Nt5a (5'-nucleotidase domain-containing protein 1), Drosophila melanogaster

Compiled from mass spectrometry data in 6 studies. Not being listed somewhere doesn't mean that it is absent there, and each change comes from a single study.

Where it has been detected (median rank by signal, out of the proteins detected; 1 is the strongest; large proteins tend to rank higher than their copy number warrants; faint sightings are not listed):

• testis; no. 2000 of 5700 (1 study)
• prepupa; no. 2300 of 6900 (1 study)

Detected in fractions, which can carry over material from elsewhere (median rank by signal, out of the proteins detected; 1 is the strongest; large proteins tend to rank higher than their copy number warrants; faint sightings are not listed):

• L2-4 cells, cytoplasm; no. 510 of 3300 (1 study)
• L2-4 cells, membranes; no. 940 of 3900 (1 study)
• L2-4 cells, soluble nuclear extract; no. 1000 of 3800 (1 study)

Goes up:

• dissected guts of adult male Drosophila melanogaster | P. entomophila infection (6 h) vs uninfected | 1.7× (n=5)
• dissected guts of adult male Drosophila melanogaster | P. entomophila infection (16 h) vs uninfected | 2.1× (n=5)
• whole third instar Drosophila melanogaster larvae | heterozygous dilp1 mutation vs mtDNA mutator alone | 1.6× (n=4)

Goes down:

• fat body of third instar Drosophila melanogaster larvae | POLγ exonuclease-deficient mtDNA mutator vs tamas wild-type control | 2× (n=4)
• indirect flight muscles of adult Drosophila melanogaster | salm knockdown vs wild type | 1.5× (n=2)
• whole third instar Drosophila melanogaster larvae | POLγ exonuclease-deficient mtDNA mutator vs tamas wild-type control | 1.7× (n=4)

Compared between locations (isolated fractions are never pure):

• Drosophila melanogaster | jump muscle vs flight muscle | 1.9× lower (n=2)